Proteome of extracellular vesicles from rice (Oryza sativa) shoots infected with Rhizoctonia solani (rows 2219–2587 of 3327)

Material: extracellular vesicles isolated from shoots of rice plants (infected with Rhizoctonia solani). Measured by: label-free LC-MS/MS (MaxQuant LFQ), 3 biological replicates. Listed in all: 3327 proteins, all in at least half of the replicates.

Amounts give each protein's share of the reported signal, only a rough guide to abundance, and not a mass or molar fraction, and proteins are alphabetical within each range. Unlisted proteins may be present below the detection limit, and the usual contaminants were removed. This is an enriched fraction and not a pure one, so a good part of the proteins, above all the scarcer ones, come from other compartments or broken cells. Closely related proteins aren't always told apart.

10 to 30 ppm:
- Os06g0132100 protein (134P10.3)
- glucose-6-phosphate 1-epimerase (24K23.3)
- Nuclear cap-binding protein subunit 1 (ABH1)
- Acyl-CoA-binding domain-containing protein 4 (ACBP4)
- 1-aminocyclopropane-1-carboxylate oxidase 1 (ACO1)
- Actin-3 (ACT3)
- Ferredoxin-1, chloroplastic (ADI1)
- Protein argonaute 2 (AGO2)
- Protein argonaute 4B (AGO4B)
- Arginase 1, mitochondrial (ARG1)
- Beta-glucosidase 12 (BGLU12)
- Chaperone protein ClpC2, chloroplastic (CLPC2)
- ATP-dependent Clp protease proteolytic subunit (clpP)
- Coronatine-insensitive protein homolog 2 (COI2)
- Coatomer subunit zeta-1 (COPZ1)
- Cullin-1 (CUL1)
- Allene oxide synthase 1, chloroplastic (CYP74A1)
- 4-alpha-glucanotransferase DPE1, chloroplastic/amyloplastic (DPE1)
- Divinyl chlorophyllide a 8-vinyl-reductase, chloroplastic (DVR)
- Probable zinc metalloprotease EGY2, chloroplastic (EGY2)
- Expansin-A6 (EXPA6)
- Expansin-B11 (EXPB11)
- CAAX prenyl protease 1 homolog (FACE1)
- Formin-like protein 13 (FH13)
- Formin-like protein 16 (FH16)
- Glutamyl-tRNA(Gln) amidotransferase subunit B, chloroplastic/mitochondrial (GATB)
- Glucosamine inositolphosphorylceramide transferase 1 (GINT1)
- Peroxisomal (S)-2-hydroxy-acid oxidase GLO4 (GLO4)
- Glutaredoxin-C8 (GRXC8)
- Potassium transporter 7 (HAK7)
- Hydroxycinnamoyltransferase 1 (HCT1)
- Delta-aminolevulinic acid dehydratase, chloroplastic (HEMB)
- Homeobox protein knotted-1-like 2 (HOS58/HOS59)
- 4a-hydroxytetrahydrobiopterin dehydratase (LOC_Os03g01030)
- CBS domain-containing protein, putative, expressed (LOC_Os03g03430)
- glutathione transferase (LOC_Os03g04260)
- alanine--glyoxylate transaminase (LOC_Os03g07570)
- Expressed protein (LOC_Os03g08810)
- FH protein interacting protein FIP1, putative, expressed (LOC_Os03g08860)
- COP9 signalosome complex subunit 4 (LOC_Os03g10120)
- Os03g0206700 protein (LOC_Os03g10880)
- Purple acid phosphatase (LOC_Os03g13540)
- Expressed protein (LOC_Os03g14250)
- HEAT repeat family protein, expressed (LOC_Os03g15540)
- Large ribosomal subunit protein uL4c (LOC_Os03g15870)
- Os03g0285900 protein (LOC_Os03g17710)
- Hydrolase, alpha/beta fold family protein, expressed (LOC_Os03g17900)
- Os03g0292800 protein (LOC_Os03g18180)
- Eukaryotic translation initiation factor 2 alpha subunit family protein, expressed (LOC_Os03g18510)
- Enoyl-CoA hydratase/isomerase family protein, expressed (LOC_Os03g19680)
- Os03g0340700 protein (LOC_Os03g22140)
- Mitochondrial fission 1 protein (LOC_Os03g24060)
- ATP-dependent Clp protease proteolytic subunit (LOC_Os03g29810)
- Expressed protein (LOC_Os03g40010)
- DNAJ-like protein (LOC_Os03g44620)
- Serine/threonine protein phosphatase 2A regulatory subunit (LOC_Os03g47790)
- glucan endo-1,3-beta-D-glucosidase (LOC_Os03g51240)
- AP complex subunit sigma (LOC_Os03g57040)
- Linker histone H1 and H5 family protein, expressed (LOC_Os03g58470)
- Armadillo/beta-catenin-like repeat family protein, expressed (LOC_Os03g60780)
- non-specific serine/threonine protein kinase (LOC_Os03g60810)
- Os03g0836200 protein (LOC_Os03g61990)
- Prohibitin (LOC_Os03g62490)
- GDSL-motif lipase/hydrolase family protein, putative, expressed (LOC_Os03g62740)
- Os03g0848700 protein (LOC_Os03g63150)
- Os03g0854100 protein (LOC_Os03g63710)
- Os03g0856400 protein (LOC_Os03g63940)
- Aldose 1-epimerase (LOC_Os10g06720)
- Alcohol dehydrogenase 2, putative, expressed (LOC_Os10g07229)
- phosphoglucomutase (alpha-D-glucose-1,6-bisphosphate-dependent) (LOC_Os10g11140)
- Auxin-induced protein PCNT115, putative, expressed (LOC_Os10g28320)
- acetyl-CoA C-acyltransferase (LOC_Os10g31950)
- Os10g0488100 protein (LOC_Os10g34670)
- Os10g0516800 protein (LOC_Os10g37280)
- phospholipase D (LOC_Os10g38060)
- Expressed protein (LOC_Os10g38970)
- Os11g0147800 protein (LOC_Os11g05050)
- Harpin-induced protein 1 containing protein, expressed (LOC_Os11g05870)
- Transmembrane 9 superfamily member (LOC_Os11g07910)
- Carboxypeptidase (LOC_Os11g10750)
- Dirigent protein (LOC_Os11g10870)
- Endo-1,31,4-beta-D-glucanase, putative, expressed (LOC_Os11g17504)
- Os11g0438700 protein (LOC_Os11g25170)
- Os11g0445300 protein (LOC_Os11g25860)
- Expressed protein (LOC_Os11g26190)
- Os11g0528500 protein (LOC_Os11g32500)
- CCAAT transcription factor (LOC_Os11g34200)
- Lung seven transmembrane receptor family protein, expressed (LOC_Os11g34360)
- Os11g0568600 protein (LOC_Os11g36060)
- Os11g0615200 protein (LOC_Os11g40100)
- Os11g0637700 protein (LOC_Os11g41890)
- Aspartic proteinase Asp1 (LOC_Os12g07780)
- Os12g0500700 protein (LOC_Os12g31640)
- Expressed protein (LOC_Os12g37060)
- homocysteine S-methyltransferase (LOC_Os12g41390)
- U6 snRNA-associated Sm-like protein LSm8 (LSM8)
- Monodehydroascorbate reductase 1, peroxisomal (MDAR1)
- Monodehydroascorbate reductase 2, peroxisomal (MDAR2)
- Monodehydroascorbate reductase 4, cytosolic (MDAR4)
- Peroxisomal fatty acid beta-oxidation multifunctional protein (MFP)
- Metal tolerance protein 3 (MTP3)
- NADH-ubiquinone oxidoreductase chain 1 (nad1)
- NADH-ubiquinone oxidoreductase chain 5 (nad5)
- Nuclear transcription factor Y subunit C-6 (NFYC6)
- Purple acid phosphatase (NPP1)
- Outer envelope pore protein 21, chloroplastic (OEP21)
- Outer envelope protein 80, chloroplastic (OEP80)
- Probable staphylococcal-like nuclease CAN1 (Os01g0166100)
- non-specific serine/threonine protein kinase (Os01g0227200)
- Os01g0231800 protein (Os01g0231800)
- Os01g0232400 protein (Os01g0232400)
- Os01g0251000 protein (Os01g0251000)
- Probable U6 snRNA-associated Sm-like protein LSm4 (Os01g0256900)
- Os01g0269100 protein (Os01g0269100)
- Os01g0276200 protein (Os01g0276200)
- COP9 signalosome complex subunit 2 (Os01g0279200)
- Os01g0303800 protein (Os01g0303800)
- Dihydrolipoyl dehydrogenase (Os01g0337900)
- Glyoxysomal fatty acid beta-chain multifunctional protein (Os01g0348600)
- Os01g0533000 protein (Os01g0533000)
- peptidylprolyl isomerase (Os01g0564300)
- Os01g0575500 protein (Os01g0575500)
- Os01g0579900 protein (Os01g0579900)
- lycopene beta-cyclase (Os01g0581300)
- Os01g0585700 protein (Os01g0585700)
- Os01g0587500 protein (Os01g0587500)
- Protein VACUOLELESS1 (Os01g0666800)
- Small ribosomal subunit protein bS20c (Os01g0678600)
- Os01g0682500 protein (Os01g0682500)
- Os01g0694900 protein (Os01g0694900)
- Os01g0702300 protein (Os01g0702300)
- Os01g0709400 protein (Os01g0709400)
- Os01g0715800 protein (Os01g0715800)
- Os01g0742300 protein (Os01g0742300)
- alpha,alpha-trehalose-phosphate synthase (UDP-forming) (Os01g0749400)
- ubiquitinyl hydrolase 1 (Os01g0771400)
- Os01g0778800 protein (Os01g0778800)
- Probable glycerol-3-phosphate dehydrogenase [NAD(+)] 2, cytosolic (Os01g0801600/Os01g0939600/Os05g0495700)
- Os01g0805700 protein (Os01g0805700)
- 70 kDa heat shock protein (Os01g0840100)
- Os01g0866700 protein (Os01g0866700)
- S-acyltransferase (Os01g0868200)
- Os01g0878800 protein (Os01g0878800)
- Dirigent protein (Os01g0879200)
- Os01g0929100 protein (Os01g0929100)
- Os01g0942900 protein (Os01g0942900)
- Os01g0946700 protein (Os01g0946700)
- Pyrroline-5-carboxylate reductase (Os01g0948400)
- Os01g0964000 protein (Os01g0964000)
- non-specific serine/threonine protein kinase (Os02g0118200)
- Os02g0131700 protein (Os02g0131700)
- Os02g0167000 protein (Os02g0167000)
- Protein transport protein Sec61 subunit gamma (Os02g0178400)
- Os02g0202250 protein (Os02g0202250)
- Os02g0219400 protein (Os02g0219400)
- non-specific serine/threonine protein kinase (Os02g0232500)
- nicotianamine aminotransferase (Os02g0302200)
- Endoplasmic reticulum transmembrane protein (Os02g0321800)
- Ribosomal protein (Os02g0321900)
- Os02g0478900 protein (Os02g0478900)
- Os02g0497700 protein (Os02g0497700)
- Exocyst subunit Exo70 family protein (Os02g0505400)
- Acetyl-coenzyme A synthetase (Os02g0525900)
- Os02g0556100 protein (Os02g0556100)
- ATP-dependent Clp protease proteolytic subunit (Os02g0634500)
- Aldehyde dehydrogenase (Os02g0647900)
- Ubiquitin carboxyl-terminal hydrolase (Os02g0654500)
- Transmembrane 9 superfamily member (Os02g0722300)
- Os02g0728100 protein (Os02g0728100)
- Os02g0780200 protein (Os02g0780200)
- Diphthine--ammonia ligase (Os02g0810450)
- Serine/threonine-protein phosphatase (Os02g0820000)
- Os02g0829800 protein (Os02g0829800)
- Homoserine kinase (Os02g0831800)
- Os03g0115000 protein (Os03g0115000)
- Large ribosomal subunit protein uL11c (Os03g0122200)
- Os03g0176700 protein (Os03g0176700)
- Os03g0211500 protein (Os03g0211500)
- Probable glucan 1,3-alpha-glucosidase (Os03g0216600)
- Beta-galactosidase 6 (Os03g0255100)
- phosphopyruvate hydratase (Os03g0266200)
- Os03g0310500 protein (Os03g0310500)
- Os03g0314500 protein (Os03g0314500)
- Os03g0598900 protein (Os03g0598900)
- Probable N-acetyl-gamma-glutamyl-phosphate reductase, chloroplastic (Os03g0617900)
- Os03g0663500 protein (Os03g0663500)
- Os03g0666100 protein (Os03g0666100)
- Os03g0807500 protein (Os03g0807500)
- Probable protein phosphatase 2C 36 (Os03g0832400)
- Os03g0833100 protein (Os03g0833100)
- Os03g0854400 protein (Os03g0854400)
- Os04g0106000 protein (Os04g0106000)
- Os04g0165400 protein (Os04g0165400)
- Os04g0175600 protein (Os04g0175600)
- OSJNBa0009K15.9 protein (Os04g0276600)
- ribose-5-phosphate isomerase (Os04g0306400)
- Os04g0370900 protein (Os04g0370900)
- Os04g0405500 protein (Os04g0405500)
- Protein phosphatase methylesterase 1 (Os04g0443500)
- Os04g0444200 protein (Os04g0444200)
- Glutathione hydrolase (Os04g0457500)
- Os04g0464500 protein (Os04g0464500)
- Os04g0480100 protein (Os04g0480100)
- Os04g0502800 protein (Os04g0502800)
- Os04g0538100 protein (Os04g0538100)
- Os04g0563801 protein (Os04g0563801)
- Os04g0585600 protein (Os04g0585600)
- Os04g0611200 protein (Os04g0611200)
- Os04g0612500 protein (Os04g0612500)
- non-specific serine/threonine protein kinase (Os04g0616500)
- Os04g0620000 protein (Os04g0620000)
- Os04g0636900 protein (Os04g0636900)
- Os04g0649900 protein (Os04g0649900)
- non-specific serine/threonine protein kinase (Os04g0660500)
- Os04g0691800 protein (Os04g0691800)
- Os04g0692800 protein (Os04g0692800)
- Peroxisomal membrane protein PEX14 (Os05g0101200)
- phosphoribosylformylglycinamidine synthase (Os05g0104650)
- E3 UFM1-protein ligase 1 homolog (Os05g0117600)
- Os05g0168800 protein (Os05g0168800)
- Serine/threonine-protein phosphatase 5 (Os05g0204900)
- Os05g0244600 protein (Os05g0244600)
- Small nuclear ribonucleoprotein Sm D2 (Os05g0314100)
- non-specific serine/threonine protein kinase (Os05g0318700)
- Os05g0387200 protein (Os05g0387200)
- Os05g0392700 protein (Os05g0392700)
- Beta-hexosaminidase (Os05g0415700)
- Os05g0430300 protein (Os05g0430300)
- Os05g0490700 protein (Os05g0490700)
- non-specific serine/threonine protein kinase (Os05g0511400)
- folate gamma-glutamyl hydrolase (Os05g0517500)
- Os05g0529600 protein (Os05g0529600)
- Os05g0557200 protein (Os05g0557200)
- phenylalanine--tRNA ligase (Os05g0558900)
- Os05g0559900 protein (Os05g0559900)
- Os06g0129300 protein (Os06g0129300)
- SPX domain-containing membrane protein Os06g0129400 (Os06g0129400)
- Proteasome subunit beta (Os06g0139900)
- Coatomer subunit beta'-1 (Os06g0143900)
- Os06g0151900 protein (Os06g0151900)
- fructokinase (Os06g0232200)
- Peroxidase (Os06g0306300)
- Os06g0325500 protein (Os06g0325500)
- Os06g0328400 protein (Os06g0328400)
- Aspartate aminotransferase (Os06g0548000)
- Os06g0549300 protein (Os06g0549300)
- Os06g0560400 protein (Os06g0560400)
- RING-type E3 ubiquitin transferase (Os06g0574200)
- Serine-threonine kinase receptor-associated protein (Os06g0598900)
- TBCC domain-containing protein 1 (Os06g0614300)
- Os06g0664300 protein (Os06g0664300)
- Xyloglucan endotransglucosylase/hydrolase (Os06g0696400)
- Os06g0707200 protein (Os06g0707200)
- Os06g0716000 protein (Os06g0716000)
- Os07g0105800 protein (Os07g0105800)
- ubiquitinyl hydrolase 1 (Os07g0163800)
- E2 ubiquitin-conjugating enzyme (Os07g0166800)
- Os07g0169600 protein (Os07g0169600)
- Os07g0172500 protein (Os07g0172500)
- Pyruvate kinase (Os07g0181000)
- Os07g0185800 protein (Os07g0185800)
- Os07g0204500 protein (Os07g0204500)
- Os07g0240300 protein (Os07g0240300)
- Os07g0418000 protein (Os07g0418000)
- Os07g0467200 protein (Os07g0467200)
- Glutathione S-transferase (Os07g0468100)
- Os07g0477500 protein (Os07g0477500)
- Os07g0483500 protein (Os07g0483500)
- peptidylprolyl isomerase (Os07g0490400)
- Os07g0501800 protein (Os07g0501800)
- Os07g0526400 protein (Os07g0526400)
- Os07g0531600 protein (Os07g0531600)
- Os07g0551400 protein (Os07g0551400)
- Receptor-like serine/threonine-protein kinase (Os07g0553633)
- Probable protein phosphatase 2C 64 (Os07g0566200)
- Os07g0582400 protein (Os07g0582400)
- Os07g0619800 protein (Os07g0619800)
- Os07g0626800 protein (Os07g0626800)
- Os07g0632600 protein (Os07g0632600)
- Os07g0643100 protein (Os07g0643100)
- Probable protein phosphatase 2C 65 (Os07g0646100)
- Os07g0650600 protein (Os07g0650600)
- Os07g0664400 protein (Os07g0664400)
- Os08g0127100 protein (Os08g0127100)
- Os08g0130600 protein (Os08g0130600)
- Os08g0190300 protein (Os08g0190300)
- glucose-6-phosphate 1-epimerase (Os08g0241600)
- Receptor kinase-like protein Xa21 (Os08g0248100)
- Os08g0250700 protein (Os08g0250700)
- Os08g0277900 protein (Os08g0277900)
- Os08g0300200 protein (Os08g0300200)
- GrpE protein homolog (Os08g0338700)
- Os08g0366100 protein (Os08g0366100)
- Thioredoxin-like protein CITRX, chloroplastic (Os08g0378900)
- Os08g0425800 protein (Os08g0425800)
- Os08g0470200 protein (Os08g0470200)
- Transmembrane 9 superfamily member (Os08g0496900)
- Os08g0534900 protein (Os08g0534900)
- Os08g0543400 protein (Os08g0543400)
- Os08g0543600 protein (Os08g0543600)
- Acyl carrier protein (Os08g0549300)
- Os08g0557100 protein (Os08g0557100)
- Os08g0562500 protein (Os08g0562500)
- Puromycin-sensitive aminopeptidase (Os08g0562700)
- Os09g0266000 protein (Os09g0266000)
- Os09g0280300 protein (Os09g0280300)
- Peptidyl-prolyl cis-trans isomerase (Os09g0411700)
- Chlorophyll a-b binding protein, chloroplastic (Os09g0439500)
- Os09g0439700 protein (Os09g0439700)
- Os09g0440200 protein (Os09g0440200)
- Os09g0472200 protein (Os09g0472200)
- Os09g0491788 protein (Os09g0491788)
- Os09g0502100 protein (Os09g0502100)
- Os09g0503100 protein (Os09g0503100)
- Os09g0509000 protein (Os09g0509000)
- Os09g0512700 protein (Os09g0512700)
- Os09g0521500 protein (Os09g0521500)
- Probable protein phosphatase 2C 70 (Os09g0558000)
- Os09g0570300 protein (Os09g0570300)
- Os09g0572900 protein (Os09g0572900)
- Os10g0422000 protein (Os10g0422000)
- Os10g0447900 protein (Os10g0447900)
- Os10g0456500 protein (Os10g0456500)
- DNA ligase (Os10g0489200)
- Os10g0510700 protein (Os10g0510700)
- Os10g0575200 protein (Os10g0575200)
- Os11g0226933 protein (Os11g0226933)
- non-specific serine/threonine protein kinase (Os11g0249900)
- Xaa-Pro aminopeptidase (Os11g0539800)
- Os11g0541600 protein (Os11g0541600)
- Os11g0588600 protein (Os11g0588600)
- Os12g0177900 protein (Os12g0177900)
- Ubiquitin carboxyl-terminal hydrolase (Os12g0489100)
- Os06g0176700 protein (OsHSL1)
- NAD-dependent isocitrate dehydrogenase c2 (OsIDHc:2)
- Isocitrate dehydrogenase [NADP] (OSJNBa0049B20.19)
- NADPH oxidoreductase (OsNADPH-1)
- Os01g0614700 protein (P0410E01.39-1)
- Os01g0777200 protein (P0413G02.28)
- Os01g0367100 protein (P0784G04.3)
- Proteasome subunit alpha type-7-B (PAD1)
- Probable plastid-lipid-associated protein 3, chloroplastic (PAP3)
- Protein disulfide isomerase-like 5-3 (PDIL5-3)
- Protein disulfide isomerase-like 5-4 (PDIL5-4)
- Peroxisomal membrane protein 11-1 (PEX11-1)
- Os08g0539700 protein (PibH8)
- Serine/threonine-protein phosphatase PP2A-3 catalytic subunit (PP2A3)
- Protoporphyrinogen oxidase, chloroplastic (PPOX1)
- Phosphoenolpyruvate/phosphate translocator 2, chloroplastic (PPT2)
- Peroxidase (prx137)
- Peroxidase (prx55)
- Peroxidase (prx64)
- Peroxiredoxin-2E-1, chloroplastic (PRXIIE-1)
- Ras-related protein RGP1 (RGP1)
- Large ribosomal subunit protein uL23cz/uL23cy (rpl23-A)
- Small ribosomal subunit protein bS18c (rps18)
- Succinate dehydrogenase [ubiquinone] iron-sulfur subunit 1, mitochondrial (SDH2-1)
- SEC1 family transport protein SLY1 (SLY1)
- FACT complex subunit SPT16 (SPT16)
- Sucrose synthase 4 (SUS4)
- Trafficking protein particle complex II-specific subunit 130 homolog (TRS130)
- Probable inactive UDP-arabinopyranose mutase 2 (UAM2)
- UDP-glucose 6-dehydrogenase 5 (UGD5)
- Vacuolar protein sorting-associated protein 9A (VPS9A)
- Probable tocopherol cyclase, chloroplastic (VTE1)
- GDSL esterase/lipase WDL1 (WDL1)
- Beta-1,2-xylosyltransferease XAX1 (XAX1)
- Probable xylan O-acetyltransferase 11 (XOAT11)
- RNA-binding protein Y14A (Y14A)